**Macaca fascicularis HSD17B4 Hydroxysteroid 17-beta dehydrogenase 4**

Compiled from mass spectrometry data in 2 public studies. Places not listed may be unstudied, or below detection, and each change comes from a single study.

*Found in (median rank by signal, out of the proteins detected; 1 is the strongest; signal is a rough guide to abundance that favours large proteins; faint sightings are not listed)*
spinal cord; rank 710 of 5200 (1 study)
cerebral cortex; rank 1100 of 5300 (1 study)

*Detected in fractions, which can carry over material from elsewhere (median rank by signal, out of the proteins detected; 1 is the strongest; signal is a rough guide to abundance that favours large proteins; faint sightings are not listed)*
cerebral cortex, synaptosomes; rank 960 of 7900 (1 study)